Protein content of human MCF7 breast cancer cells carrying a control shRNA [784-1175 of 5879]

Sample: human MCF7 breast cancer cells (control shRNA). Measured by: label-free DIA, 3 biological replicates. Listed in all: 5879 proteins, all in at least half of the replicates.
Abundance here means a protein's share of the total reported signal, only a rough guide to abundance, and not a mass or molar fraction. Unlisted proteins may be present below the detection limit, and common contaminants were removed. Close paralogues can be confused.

784. RPS6KB1 | 0.017%
785. RCC2 | 0.017%
786. CAP1 | 0.016%
787. METAP1 | 0.016%
788. LETM1 | 0.016%
789. TPM4 | 0.016%
790. SF3B3 | 0.016%
791. ATIC | 0.016%
792. HIBADH | 0.016%
793. PSMD9 | 0.016%
794. CWC15 | 0.016%
795. RAD23B | 0.016%
796. G3BP2 | 0.016%
797. STARD10 | 0.016%
798. PPIH | 0.016%
799. EFTUD2 | 0.016%
800. SEPTIN9 | 0.016%
801. PSMA5 | 0.016%
802. CHMP1A | 0.016%
803. TRIP11 | 0.016%
804. CPSF6 | 0.016%
805. NUP93 | 0.016%
806. HAX1 | 0.016%
807. NUP153 | 0.016%
808. SCO1 | 0.016%
809. ALDH6A1 | 0.016%
810. HARS1 | 0.016%
811. AHSA1 | 0.016%
812. ALG5 | 0.016%
813. CHRAC1 | 0.016%
814. LONP1 | 0.016%
815. NKRF | 0.016%
816. PSMB6 | 0.016%
817. ATP6V1G1 | 0.016%
818. PLOD3 | 0.016%
819. KDM1A | 0.016%
820. PAIP2 | 0.016%
821. TRA2B | 0.016%
822. ZNF207 | 0.016%
823. LLPH | 0.016%
824. ZNF185 | 0.016%
825. ERLIN2 | 0.016%
826. MRPL38 | 0.016%
827. OS9 | 0.016%
828. SNRPB2 | 0.015%
829. MRPL58 | 0.015%
830. GSTK1 | 0.015%
831. EIF2A | 0.015%
832. USP5 | 0.015%
833. PSMD6 | 0.015%
834. LARP4 | 0.015%
835. NDUFS7 | 0.015%
836. TMED4 | 0.015%
837. TBCA | 0.015%
838. BUD31 | 0.015%
839. PREB | 0.015%
840. UBA2 | 0.015%
841. SKP1 | 0.015%
842. TXNL1 | 0.015%
843. NOMO3 | 0.015%
844. LMNB2 | 0.015%
845. SQSTM1 | 0.015%
846. PFDN6 | 0.015%
847. APEX1 | 0.015%
848. SNRNP200 | 0.015%
849. MRPL53 | 0.015%
850. MRPS17 | 0.015%
851. DSG2 | 0.015%
852. PTRH2 | 0.015%
853. RANBP2 | 0.015%
854. BCLAF1 | 0.015%
855. UHRF1 | 0.015%
856. RBM12B | 0.015%
857. SH3BGRL3 | 0.015%
858. GATAD2A | 0.015%
859. NOP56 | 0.015%
860. MRTO4 | 0.015%
861. GNA13 | 0.015%
862. TIMM50 | 0.015%
863. COMT | 0.015%
864. SEC23A | 0.015%
865. NUTF2 | 0.015%
866. CSRP1 | 0.015%
867. ZC3H15 | 0.015%
868. PSMB2 | 0.015%
869. AAAS | 0.015%
870. DAZAP1 | 0.015%
871. SAFB2 | 0.015%
872. TIGAR | 0.015%
873. KTN1 | 0.015%
874. HMGB3 | 0.014%
875. DDX39A | 0.014%
876. SPPL2A | 0.014%
877. TAF15 | 0.014%
878. KARS1 | 0.014%
879. ALDH4A1 | 0.014%
880. MPHOSPH10 | 0.014%
881. PNN | 0.014%
882. SERBP1 | 0.014%
883. MRPL24 | 0.014%
884. MRPS5 | 0.014%
885. RACGAP1 | 0.014%
886. RALB | 0.014%
887. PDLIM7 | 0.014%
888. RMDN1 | 0.014%
889. PRRC2B | 0.014%
890. CDC37 | 0.014%
891. RRP9 | 0.014%
892. USP8 | 0.014%
893. ACTR3 | 0.014%
894. BCAM | 0.014%
895. UTP3 | 0.014%
896. TLN1 | 0.014%
897. MCM7 | 0.014%
898. ARL3 | 0.014%
899. NDUFV1 | 0.014%
900. VARS1 | 0.014%
901. HADH | 0.014%
902. GLG1 | 0.014%
903. PTCD3 | 0.014%
904. DPM1 | 0.014%
905. ACAD9 | 0.014%
906. NANS | 0.014%
907. MAP7 | 0.014%
908. CNPY3 | 0.014%
909. STT3B | 0.014%
910. ST13 | 0.014%
911. VAMP8 | 0.014%
912. PDIA5 | 0.014%
913. LRRC47 | 0.014%
914. CLNS1A | 0.014%
915. NUP50 | 0.014%
916. CDV3 | 0.014%
917. HDAC1 | 0.014%
918. MLEC | 0.014%
919. NOP58 | 0.014%
920. EIF3E | 0.014%
921. ISOC1 | 0.014%
922. INF2 | 0.014%
923. BUB3 | 0.014%
924. C11orf98 | 0.014%
925. AK3 | 0.014%
926. DNM2 | 0.014%
927. CCAR2 | 0.014%
928. NCLN | 0.014%
929. APMAP | 0.014%
930. MACROH2A2 | 0.014%
931. MRPL16 | 0.013%
932. MYBBP1A | 0.013%
933. PURB | 0.013%
934. BUD23 | 0.013%
935. ATXN2L | 0.013%
936. ABCF1 | 0.013%
937. RANBP1 | 0.013%
938. RAB13 | 0.013%
939. GNB2 | 0.013%
940. USP39 | 0.013%
941. MEPCE | 0.013%
942. SMC3 | 0.013%
943. IGF1R | 0.013%
944. FHL2 | 0.013%
945. NDUFS3 | 0.013%
946. LAD1 | 0.013%
947. ARL8B | 0.013%
948. DNASE2 | 0.013%
949. AFG3L2 | 0.013%
950. DYNLL1 | 0.013%
951. LLGL2 | 0.013%
952. SNRPD1 | 0.013%
953. MRPS22 | 0.013%
954. ANP32B | 0.013%
955. EMC2 | 0.013%
956. CRIP2 | 0.013%
957. PDCD11 | 0.013%
958. SEC62 | 0.013%
959. PPM1G | 0.013%
960. ZC3H11A | 0.013%
961. HMBS | 0.013%
962. BNIP1 | 0.013%
963. TOP2A | 0.013%
964. NACA | 0.013%
965. NDUFB4 | 0.013%
966. BTF3L4 | 0.013%
967. TACO1 | 0.013%
968. LSR | 0.013%
969. RAB8A | 0.013%
970. SNX12 | 0.013%
971. SSR1 | 0.013%
972. EIF3B | 0.013%
973. ADAR | 0.013%
974. YY1 | 0.013%
975. MTDH | 0.013%
976. SEC16A | 0.013%
977. DNAJB11 | 0.013%
978. TRMT10C | 0.013%
979. IMP4 | 0.013%
980. EIF4G1 | 0.013%
981. SSRP1 | 0.013%
982. FKBP10 | 0.013%
983. PFN2 | 0.013%
984. PHF20L1 | 0.013%
985. MCM2 | 0.013%
986. SEC24C | 0.013%
987. LYRM7 | 0.013%
988. CYB5R1 | 0.013%
989. FOXK1 | 0.013%
990. LMAN1 | 0.013%
991. CLCC1 | 0.013%
992. TOP2B | 0.013%
993. ADAM9 | 0.013%
994. PRPF8 | 0.012%
995. NDUFB7 | 0.012%
996. LMAN2 | 0.012%
997. RAB21 | 0.012%
998. AP2A1 | 0.012%
999. RAD50 | 0.012%
1000. CUX1 | 0.012%
1001. DYNC1H1 | 0.012%
1002. SUGT1 | 0.012%
1003. POLR2B | 0.012%
1004. PHGDH | 0.012%
1005. GMPS | 0.012%
1006. WDR18 | 0.012%
1007. ZHX2 | 0.012%
1008. UBE2Z | 0.012%
1009. CTSB | 0.012%
1010. XPNPEP3 | 0.012%
1011. CIAO2B | 0.012%
1012. TOMM40 | 0.012%
1013. TSFM | 0.012%
1014. BMS1 | 0.012%
1015. H2BC12L | 0.012%
1016. AP2S1 | 0.012%
1017. DCXR | 0.012%
1018. PPT1 | 0.012%
1019. PPIG | 0.012%
1020. PSMB1 | 0.012%
1021. TPR | 0.012%
1022. ENSA | 0.012%
1023. NOP53 | 0.012%
1024. MRPL15 | 0.012%
1025. ATP2A3 | 0.012%
1026. GTF3C3 | 0.012%
1027. PGP | 0.012%
1028. TBL2 | 0.012%
1029. SNRPA1 | 0.012%
1030. MYO1C | 0.012%
1031. MORF4L2 | 0.012%
1032. RPP25L | 0.012%
1033. PACSIN3 | 0.012%
1034. RRP7A | 0.012%
1035. AP1B1 | 0.012%
1036. PDHA1 | 0.012%
1037. ATP6V0D1 | 0.012%
1038. CD2BP2 | 0.012%
1039. POLR1C | 0.012%
1040. MTA2 | 0.012%
1041. PDCD6IP | 0.012%
1042. IARS1 | 0.012%
1043. CDKN1A | 0.012%
1044. DDB1 | 0.012%
1045. SNRPE | 0.012%
1046. AKAP8L | 0.012%
1047. NUP85 | 0.012%
1048. MRPS26 | 0.012%
1049. PCK2 | 0.012%
1050. CDK11B | 0.012%
1051. SMARCC2 | 0.012%
1052. MOGS | 0.012%
1053. FLOT1 | 0.012%
1054. CYP51A1 | 0.012%
1055. GAR1 | 0.012%
1056. ILVBL | 0.012%
1057. SRP14 | 0.012%
1058. PYGB | 0.012%
1059. EIF3H | 0.012%
1060. MRPS33 | 0.012%
1061. ATP5IF1 | 0.012%
1062. GRB2 | 0.012%
1063. PRAF2 | 0.012%
1064. ATP5PB | 0.012%
1065. SEPTIN11 | 0.012%
1066. GTF3C1 | 0.012%
1067. UQCC2 | 0.012%
1068. AARS1 | 0.011%
1069. AIMP2 | 0.011%
1070. PPIE | 0.011%
1071. LUC7L | 0.011%
1072. DCTN3 | 0.011%
1073. VDAC3 | 0.011%
1074. TRIM33 | 0.011%
1075. BOLA1 | 0.011%
1076. RECQL5 | 0.011%
1077. ERH | 0.011%
1078. NARS1 | 0.011%
1079. PPHLN1 | 0.011%
1080. MRPL42 | 0.011%
1081. SUPT16H | 0.011%
1082. DNAJB1 | 0.011%
1083. PRRC1 | 0.011%
1084. HEXB | 0.011%
1085. IST1 | 0.011%
1086. LSM6 | 0.011%
1087. MTHFD1L | 0.011%
1088. RAB6A | 0.011%
1089. PPAN | 0.011%
1090. CTPS1 | 0.011%
1091. VPS4A | 0.011%
1092. BAIAP2L1 | 0.011%
1093. L1CAM | 0.011%
1094. ARFGAP1 | 0.011%
1095. MRPS12 | 0.011%
1096. EI24 | 0.011%
1097. ENDOG | 0.011%
1098. SEC61B | 0.011%
1099. EMC1 | 0.011%
1100. STOML2 | 0.011%
1101. SIPA1 | 0.011%
1102. NDUFV2 | 0.011%
1103. ARGLU1 | 0.011%
1104. ITGA2 | 0.011%
1105. SPTLC1 | 0.011%
1106. GCN1 | 0.011%
1107. HGS | 0.011%
1108. PIEZO1 | 0.011%
1109. COX7A2 | 0.011%
1110. GLRX3 | 0.011%
1111. OPA3 | 0.011%
1112. EMC7 | 0.011%
1113. ARCN1 | 0.011%
1114. COX7C | 0.011%
1115. SART1 | 0.011%
1116. MMAB | 0.011%
1117. DNAJC19 | 0.011%
1118. WRNIP1 | 0.011%
1119. P4HA1 | 0.011%
1120. LAS1L | 0.011%
1121. QKI | 0.011%
1122. CPNE3 | 0.011%
1123. SLC12A2 | 0.011%
1124. WASF2 | 0.011%
1125. ABI1 | 0.011%
1126. CCDC124 | 0.011%
1127. POLR1G | 0.011%
1128. PSMD8 | 0.011%
1129. FADS2 | 0.011%
1130. CLPX | 0.011%
1131. FAM120A | 0.011%
1132. SPR | 0.011%
1133. MSH6 | 0.011%
1134. TPBG | 0.011%
1135. KRR1 | 0.011%
1136. GLCCI1 | 0.011%
1137. THOC1 | 0.011%
1138. ALDH5A1 | 0.011%
1139. TCEAL4 | 0.011%
1140. EIF3I | 0.011%
1141. IRF2BPL | 0.011%
1142. DERPC | 0.011%
1143. PYCR1 | 0.011%
1144. ATP6V1E1 | 0.011%
1145. OVCA2 | 0.011%
1146. SRPRB | 0.011%
1147. CELSR2 | 0.011%
1148. TNKS1BP1 | 0.011%
1149. PAK4 | 0.011%
1150. SNTB2 | 0.011%
1151. PSMD7 | 0.011%
1152. HINT2 | 0.011%
1153. USO1 | 0.011%
1154. LBR | 0.01%
1155. GET3 | 0.01%
1156. RSL24D1 | 0.01%
1157. VPS26A | 0.01%
1158. RRP15 | 0.01%
1159. EIF1AX | 0.01%
1160. MRPL19 | 0.01%
1161. AP2B1 | 0.01%
1162. CSTB | 0.01%
1163. MRPL18 | 0.01%
1164. ARPC1B | 0.01%
1165. ITPK1 | 0.01%
1166. IRGQ | 0.01%
1167. DDX47 | 0.01%
1168. XAB2 | 0.01%
1169. GSTM3 | 0.01%
1170. ITGAV | 0.01%
1171. ARHGDIA | 0.01%
1172. MAP4 | 0.01%
1173. MRPL9 | 0.01%
1174. L1RE1 | 0.01%
1175. NNT | 0.01%